## Elovl5 (Very long chain fatty acid elongase 5) in Rattus norvegicus

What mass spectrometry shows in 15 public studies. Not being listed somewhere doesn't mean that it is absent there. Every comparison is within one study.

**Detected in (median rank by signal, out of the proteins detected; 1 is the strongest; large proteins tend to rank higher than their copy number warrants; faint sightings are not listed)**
- spinal cord | #1900 of 4900 (3 studies, 1200 to 3200)
- liver | #2000 of 3700 (5 studies, 890 to 2700)
- cultured neuronal cells | #2800 of 6300 (1 study)
- primitive heart tube | #3200 of 7100 (1 study)
- heart primordium | #3600 of 7200 (1 study)
- glomerulus | #3900 of 6200 (1 study)
- INS-1E cells | #6400 of 10000 (1 study)

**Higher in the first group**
- bile acid diet (1% w/w, 10 days) vs control diet — colonic epithelial cells isolated from male Wistar Munich rats — 1.5x (n=5)

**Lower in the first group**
- 3 days of differentiation vs undifferentiated myoblasts — membrane-enriched fraction of rat L6 myoblast cell line differentiated into myotubes — 1.7x (n=3)
- 7-day myotubes vs undifferentiated myoblasts — membrane-enriched fraction of rat L6 myoblast cell line differentiated into myotubes — 2.5x (n=3)
- 3D spheroid culture vs 2D monolayer culture — primary cells from DMBA-induced mammary tumours of female Wistar rats, expanded in culture — 1.8x (n=5)

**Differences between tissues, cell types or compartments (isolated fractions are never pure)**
- membrane fraction vs total lysate — Rattus norvegicus INS-1E cells — 2x higher (n=3)